== Mitochondrial proteome of GTPBP8 knockout versus parental human HEK293 cells (1 to 205 of 411) ==

GTPBP8, the human homolog of bacterial EngB, is a GTP-binding protein needed to assemble the large subunit of the mitochondrial ribosome. CRISPR/Cas9 deletions in the first coding exon produced knockout clones of HEK293 cells. Mitochondria were isolated from one knockout clone and from the parental line and compared by label-free mass spectrometry. Without working mitoribosomes, the 13 mtDNA-encoded oxidative phosphorylation subunits cannot be made, and the complexes that depend on them become unstable.

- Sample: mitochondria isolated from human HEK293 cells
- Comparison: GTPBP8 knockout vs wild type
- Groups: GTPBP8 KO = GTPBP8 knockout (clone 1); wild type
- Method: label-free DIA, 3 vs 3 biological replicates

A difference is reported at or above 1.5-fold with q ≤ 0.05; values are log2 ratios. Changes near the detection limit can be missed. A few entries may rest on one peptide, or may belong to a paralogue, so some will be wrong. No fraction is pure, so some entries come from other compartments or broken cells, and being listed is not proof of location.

Of 1805 proteins tested, 162 were higher and 249 lower in “GTPBP8 KO” than in “wild type”.

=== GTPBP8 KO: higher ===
gene_name,log2_ratio,replicates_agreeing
ALAS1,+3.2,3/3
CHMP2A,+2.6,3/3
EIF5B,+2.4,3/3
NCBP2AS2,+2.3,3/3
LGALS3BP,+2.2,3/3
SRM,+2.2,3/3
TSTD1,+2.1,3/3
ILF2,+2.0,3/3
EXOC6B,+2.0,3/3
RBM4B/RBM4,+1.9,3/3
HPRT1,+1.8,3/3
MYH14,+1.8,3/3
SPRYD4,+1.7,3/3
RAI14,+1.6,3/3
EFHD2,+1.5,3/3
PSMD12,+1.5,3/3
FAM210B,+1.4,3/3
APRT,+1.4,3/3
SDHAF2,+1.4,3/3
ACTC1/ACTA1,+1.4,3/3
FLNA,+1.4,3/3
ACSL1,+1.4,3/3
HNRNPK,+1.4,3/3
PDLIM5,+1.3,3/3
CTSD,+1.3,3/3
CD44,+1.3,3/3
FUNDC2,+1.3,3/3
MBNL1,+1.3,3/3
G6PD,+1.3,3/3
PPP1CC/PPP1CA/PPP1CB,+1.3,3/3
TRIM28,+1.3,3/3
ACLY,+1.2,3/3
IRAK1,+1.2,3/3
BTN2A1,+1.2,3/3
LPCAT1,+1.2,3/3
PDLIM7,+1.2,3/3
LARP6,+1.2,3/3
SH3GLB2,+1.2,3/3
TUBB,+1.2,3/3
PSMC2,+1.2,3/3
HNRNPC,+1.2,3/3
NAT14,+1.2,3/3
SLC7A5,+1.1,3/3
HNRNPA0,+1.1,3/3
HNRNPU,+1.1,3/3
BRIX1,+1.1,3/3
STOM,+1.1,3/3
RRAS,+1.1,3/3
TUBA1B/TUBA1A,+1.1,3/3
APOL2,+1.1,3/3
SGTA,+1.0,3/3
NASP,+1.0,3/3
ELAVL1,+1.0,3/3
CHCHD2,+1.0,3/3
WDR1,+1.0,3/3
ERP44,+1.0,3/3
ROMO1,+1.0,3/3
PGM3,+1.0,3/3
TUBB4A,+1.0,3/3
CYBRD1,+1.0,3/3
FUBP3,+1.0,3/3
FAM50A,+1.0,3/3
TMSB10,+1.0,3/3
TXNDC12,+1.0,3/3
PFKP,+1.0,3/3
HNRNPA3,+1.0,3/3
HNRNPL,+1.0,3/3
SRSF9,+1.0,3/3
IMPDH2,+1.0,3/3
DLG3,+1.0,3/3
PDPR,+1.0,3/3
PPP1R18,+1.0,3/3
MYH9,+1.0,3/3
CSRP2,+1.0,3/3
ERBIN,+0.9,3/3
PKMYT1,+0.9,3/3
RTCB,+0.9,3/3
PCBP1,+0.9,3/3
VTA1,+0.9,3/3
SRSF3,+0.9,3/3
YARS1,+0.9,3/3
CLIC4,+0.9,3/3
CALR,+0.9,3/3
ILK,+0.9,3/3
FMN2,+0.9,3/3
DHX9,+0.9,3/3
COX16,+0.9,3/3
CNN3,+0.9,3/3
IQGAP1,+0.9,3/3
HNRNPH1,+0.9,3/3
CNPY3,+0.9,3/3
EIF4A1,+0.9,3/3
TPM4,+0.8,3/3
PSMC3,+0.8,3/3
PPP2R1A,+0.8,3/3
RPSA,+0.8,3/3
COPA,+0.8,3/3
CHCHD10,+0.8,3/3
GDI1,+0.8,3/3
MATR3,+0.8,3/3
HNRNPR,+0.8,3/3
PFN2,+0.8,3/3

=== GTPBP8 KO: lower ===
gene,log2_ratio,replicates_agreeing
COX8A,-5.2,2/2
MT-ATP8,-4.5,2/2
NDUFA7,-4.2,3/3
NDUFS4,-4.0,3/3
COX7C,-4.0,3/3
COX6A1,-3.9,3/3
NDUFA10,-3.9,3/3
NDUFB9,-3.8,3/3
UQCRB,-3.7,3/3
NDUFS1,-3.5,3/3
NDUFB8,-3.4,3/3
NDUFS5,-3.3,3/3
RBM3,-3.2,3/3
CEP128,-3.2,3/3
NDUFA12,-3.2,3/3
COX5B,-3.1,3/3
NDUFV3,-2.9,3/3
NT5DC2,-2.9,2/2
NDUFC2-KCTD14/NDUFC2,-2.8,3/3
SVIL,-2.8,3/3
NDUFB4,-2.8,3/3
METTL17,-2.7,3/3
NDUFB7,-2.6,3/3
COX7A2,-2.6,3/3
NDUFA4,-2.5,3/3
NDUFA2,-2.5,3/3
NDUFB2,-2.5,3/3
NDUFV1,-2.4,3/3
TMEM65,-2.4,3/3
UQCRC2,-2.3,3/3
NDUFV2,-2.3,3/3
GTPBP6,-2.3,3/3
SCUBE1,-2.2,2/2
CCDC50,-2.2,3/3
COX6C,-2.2,3/3
NDUFS8,-2.2,3/3
MTRF1L,-2.1,3/3
NDUFS2,-2.1,3/3
MRPS30,-2.1,3/3
NDUFB1,-2.1,3/3
SDR39U1,-2.0,2/2
MTHFS,-1.9,3/3
TSPAN3,-1.9,3/3
LRCH4,-1.8,3/3
NDUFS6,-1.8,3/3
MRPL2,-1.8,3/3
MTX3,-1.8,3/3
UQCRQ,-1.7,3/3
EARS2,-1.7,3/3
PUS1,-1.7,3/3
THEM4,-1.7,3/3
UQCRC1,-1.7,3/3
COX6B1,-1.7,3/3
CHCHD1,-1.7,3/3
ATP5IF1,-1.7,3/3
FHIT,-1.7,3/3
HSD17B8,-1.7,3/3
NDUFS7,-1.7,3/3
PET100,-1.6,3/3
INA,-1.6,3/3
NDUFAF1,-1.6,3/3
NDUFA5,-1.6,3/3
CYP51A1,-1.6,3/3
STX4,-1.6,3/3
C8orf82,-1.5,3/3
MTERF4,-1.5,3/3
RIDA,-1.5,3/3
GK,-1.5,3/3
CHCHD7,-1.5,3/3
ISCA2,-1.5,2/2
MRPS21,-1.5,3/3
CMC1,-1.5,3/3
QTRT1,-1.5,3/3
MRPS14,-1.5,3/3
MRPS33,-1.5,3/3
CBR4,-1.4,3/3
NDUFS3,-1.4,3/3
MRPL27,-1.4,3/3
LGMN,-1.4,3/3
MRPL16,-1.4,3/3
YBEY,-1.4,3/3
ISCU,-1.4,3/3
GLRX2,-1.3,3/3
MRPL32,-1.3,3/3
CHMP6,-1.3,3/3
TOP3A,-1.3,3/3
GTPBP3,-1.3,3/3
NDUFA8,-1.3,3/3
PCNT,-1.3,3/3
COQ9,-1.3,3/3
MRPL14,-1.3,3/3
TP53,-1.3,3/3
MRPL20,-1.3,3/3
ECSIT,-1.3,3/3
DHRS4,-1.3,3/3
NDUFA13,-1.3,3/3
MRPL33,-1.2,3/3
WARS2,-1.2,3/3
LMNB2,-1.2,3/3
ERMP1,-1.2,3/3
UQCRFS1,-1.2,3/3
MTG1,-1.2,3/3
NDUFB3,-1.2,3/3

The losses are dominated by subunits of complex I (many NDUFA, NDUFB and NDUFS proteins) and complex IV (COX8A, COX7C, COX6A1), together with the mtDNA-encoded MT-ATP8 and the small-subunit assembly factor METTL17. This pattern fits a failure of mitochondrial translation. All knockout replicates come from a single clone. Many of the increased proteins are not mitochondrial and share no clear theme, so they may reflect this particular clone or the purity of the fraction rather than GTPBP8 loss.